Metabolites detected in colonic contents of control C57BL/6 mice

Colonic luminal contents were sampled from C57BL/6 mice given plain drinking water for 24 hours, as controls in an experiment testing oral amoxicillin. Untargeted reversed-phase LC-MS/MS in negative ion mode was used to catalogue the acidic and lipid metabolites present.

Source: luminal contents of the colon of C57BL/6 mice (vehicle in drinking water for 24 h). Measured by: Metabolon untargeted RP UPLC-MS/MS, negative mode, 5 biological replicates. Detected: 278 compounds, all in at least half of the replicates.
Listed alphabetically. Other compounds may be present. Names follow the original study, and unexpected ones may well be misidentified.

  1,5-Anhydroglucitol [found in 3 of 5]
  1-Methyl-5-imidazolelactic acid
  1-Methyl-beta-carboline-3-carboxylic acid
  10-Hydroxystearic acid
  12,13-DiHOME
  12-Dehydrocholic acid
  12-Ketolithocholic acid
  13-HODE or 9-HODE
  16-Hydroxypalmitic acid
  2',3'-Cyclic AMP [found in 3 of 5]
  2',3'-Cyclic GMP
  2',3'-Cyclic UMP
  2'-Deoxyuridine
  2,3-Dihydroxy-5-methylthio-4-pentenoic acid (tentative) [found in 3 of 5]
  2,4,6-Trihydroxybenzoic acid
  2-Hydroxy-3-methylvaleric acid [found in 4 of 5]
  2-Hydroxydecanoic acid
  2-Hydroxyisocaproic acid
  2-Hydroxymyristic acid
  2-Hydroxyoctanoic acid [found in 4 of 5]
  2-Hydroxyoleic acid [found in 4 of 5]
  2-Hydroxypalmitic acid
  2-Hydroxysebacic acid
  2-Hydroxystearic acid
  2-Methylcitric acid or Homocitric acid
  2-Oxindole-3-acetic acid
  2-Oxoadipic acid
  3'-AMP [found in 3 of 5]
  3'-GMP [found in 4 of 5]
  3-(3-Hydroxyphenyl)propionic acid
  3-(3-Hydroxyphenyl)propionic acid sulfate
  3-(4-Hydroxyphenyl)lactic acid
  3-(4-Hydroxyphenyl)propionic acid
  3-Dehydrodeoxycholic acid
  3-Deoxy-D-manno-octulosonic acid
  3-Hydroxyarachidic acid (tentative)
  3-Hydroxybehenic acid (tentative) [found in 4 of 5]
  3-Hydroxydodecanedioic acid (tentative)
  3-Hydroxyhexadecanoic acid
  3-Hydroxyoctanoic acid
  3-Hydroxyoleic acid (tentative)
  3-Hydroxysebacic acid
  3-Hydroxystearic acid
  3-Hydroxytetradecanoic acid
  3-Indoleglyoxylic acid
  3-Methyl-2-oxopentanoic acid
  3beta-Hydroxy-5-cholestenoic acid
  4-Chlorobenzoic acid
  4-Hydroxybenzaldehyde
  4-Hydroxyphenylacetic acid
  4-Hydroxyphenylpyruvic acid
  4-Methyl-2-oxopentanoic acid
  4-Pyridoxic acid
  4-Thiouracil
  5,6-Dihydrouridine
  5-HEPE
  5-HETE
  5-HETrE [found in 4 of 5]
  5-Hydroxypicolinic acid
  5-Methyluridine
  5alpha-Pregnane-3beta,20alpha-diol disulfate [found in 3 of 5]
  6-Oxolithocholic acid
  6beta-Hydroxylithocholic acid
  7alpha-Hydroxy-3-oxo-4-cholestenoic acid [found in 4 of 5]
  8-Hydroxyoctanoic acid [found in 4 of 5]
  9,10-DiHOME
  Aconitic acid
  Adenylyl-(3'-5')-uridine
  Ala-Ile-Ala
  Apigenin
  Azelaic acid
  Benzoic acid
  beta-Muricholic acid
  Biochanin A
  Biopterin [found in 4 of 5]
  Chenodeoxycholic acid sulfate
  Cholic acid sulfate
  Citric acid
  Coumestrol
  Cyclo(Pro-Arg) (tentative)
  Cytidylyl-(3'-5')-adenosine
  Cytidylyl-(3'-5')-guanosine
  Cytidylylcytidine (tentative)
  Cytidylyluridine (tentative)
  Daidzein
  Dehydrolithocholic acid
  Deoxycholic acid
  Deoxycholic acid 3-sulfate [found in 4 of 5]
  Deoxyguanosine
  Deoxyinosine
  DGMG 16:0 (tentative)
  Dihydroferulic acid
  DIMBOA [found in 4 of 5]
  Diosmetin [found in 4 of 5]
  Docosanedioic acid
  Dodecanedioic acid
  dTDP-rhamnose [found in 3 of 5]
  Eicosanedioic acid
  Enterodiol
  Enterolactone
  Enterolactone sulfate
  EPA
  Equol
  Equol sulfate
  Erythrose [found in 4 of 5]
  Ethyl alpha-glucopyranoside [found in 3 of 5]
  FA 10:0
  FA 12:0
  FA 12:1;DC (tentative)
  FA 14:1
  FA 14:2 (tentative)
  FA 15:0
  FA 16:1;DC (tentative)
  FA 16:2
  FA 16:3
  FA 17:0
  FA 17:1
  FA 18:3
  FA 19:0
  FA 19:1
  FA 20:0
  FA 20:1
  FA 20:2
  FA 20:3
  FA 22:1
  FA 22:2
  FA 22:3 (tentative) [found in 4 of 5]
  FA 22:5
  FA 24:6
  FA 6:0
  FA 7:0
  FA 8:0
  FAD
  Ferulic acid
  FMN
  Formononetin
  Genistein
  Gentisic acid
  Glycerol
  Guanosine
  Heptadecanedioic acid
  Hexadecanedioic acid
  Histidine
  Hydroxyundecanedioic acid (tentative)
  Hyocholic acid
  Hyodeoxycholic acid
  I-Urobilinogen [found in 4 of 5]
  Indole-3-carboxaldehyde
  Indole-3-carboxylic acid
  Indoleacetic acid
  Indolelactic acid
  Isobutyrylglycine
  Isohyodeoxycholic acid
  Isoleucylglycine
  Isoursodeoxycholic acid sulfate [found in 4 of 5]
  Isovalerylglycine
  Isoxanthohumol
  Kynurenic acid
  Lactobacillic acid
  Leu-Val-Val
  Linoleic acid
  Lithocholic acid
  LPA 16:0
  LPA 18:0
  LPA 18:2 (tentative)
  LPC P-16:0 (tentative) [found in 3 of 5]
  LPE P-18:1 (tentative)
  LPG 16:0 (tentative)
  LPG 18:0
  LPG 18:1 (tentative)
  Malic acid
  Mead acid
  MG 15:0
  MG 16:0;O (tentative)
  MG 17:0
  MG 17:1 (tentative) [found in 4 of 5]
  MG 18:1
  MG 18:2
  MG 18:3
  MGMG 16:0 (tentative)
  MGMG 18:2 (tentative)
  Myristic acid
  N-Acetyl-3-methylhistidine (tentative)
  N-Acetyl-beta-glucosaminylamine
  N-Acetylaspartic acid
  N-Acetylisoleucine
  N-Acetylkynurenine [found in 3 of 5]
  N-Acetylleucine
  N-Acetylmethionine
  N-Acetylmuramic acid
  N-Acetylphenylalanine
  N-Acetylpyrraline
  N-Acetyltaurine
  N-Acetylthreonine
  N-Acetyltryptophan
  N-Acetyltyrosine
  N-Acetylvaline
  N-Arachidonoyltaurine [found in 4 of 5]
  N-Butyrylisoleucine
  N-Butyrylleucine
  N-Butyrylphenylalanine
  N-delta-Acetylornithine
  N-Formylmethionine
  N-Formylphenylalanine
  N-Lactoylhistidine [found in 3 of 5]
  N-Lactoylvaline
  N-Linolenoyltaurine (tentative) [found in 4 of 5]
  N-Linoleoylglycine
  N-Linoleoyltaurine (tentative)
  N-Myristoyltaurine (tentative)
  N-Oleoylalanine
  N-Oleoylserine
  N-Oleoyltaurine
  N-Palmitoleoyltaurine (tentative)
  N-Palmitoylglycine
  N-Palmitoyltaurine
  N-Stearoyltaurine
  N-Succinyl-phenylalanine
  N-Succinylleucine
  N2,N6-Diacetyllysine
  N2-Acetyllysine
  N6-Acetyllysine
  Naringenin
  Nonadecanoic acid
  Octadecanedioic acid
  Octadecenedioic acid
  Oleic acid or Vaccenic acid
  Oleoyl ethanolamide
  Oxalic acid
  p-Cresol sulfate
  Palmitic acid
  Palmitoleic acid
  Pentadecanoic acid
  Phenol glucuronide
  Phenol sulfate [found in 4 of 5]
  Phenylacetic acid
  Phenylacetylglycine [found in 4 of 5]
  Phenylacetyltaurine
  Phenyllactic acid
  Pregnenetriol disulfate (tentative) [found in 4 of 5]
  Pseudouridine
  Pyroglutamic acid
  Pyroglutamylalanine (tentative)
  Sebacic acid
  Sinapic acid
  Soyasaponin III
  Stearic acid
  Stearidonic acid
  Sulfate (tentative)
  Syringic acid
  Tartronic acid
  Taurochenodeoxycholic acid sulfate
  Taurocholenate sulfate (tentative)
  Taurodeoxycholic acid 3-sulfate
  Taurolithocholic acid
  Taurolithocholic acid 3-sulfate
  Tauroursodeoxycholic acid sulfate
  Tetradecanedioic acid
  Thymidine
  Thymine
  Tyrosine O-sulfate
  Tyrosol
  Tyrosylglycine
  Undecanedioic acid
  Undecanoic acid
  Uridine
  Uridylyl-(3'-5')-adenosine [found in 4 of 5]
  Uridylyl-(3'-5')-guanosine [found in 4 of 5]
  Uridylyl-(3'-5')-uridine [found in 4 of 5]
  Uridylylcytidine (tentative)
  Ursocholic acid
  Val-Val-Ala
  Valerylglycine
  Valylglycine
  Vanillactic acid [found in 4 of 5]
  Vanillic acid
  Vanillin
  Xanthosine

Several microbial products stand out, including dTDP-rhamnose, a bacterial precursor of cell-envelope polysaccharides, and the cell-wall sugar N-acetylmuramic acid, the lignan metabolites enterodiol and enterolactone, and I-urobilinogen formed by bacterial reduction of bilirubin. Secondary bile acids such as deoxycholic and lithocholic acid are present, as expected after microbial transformation.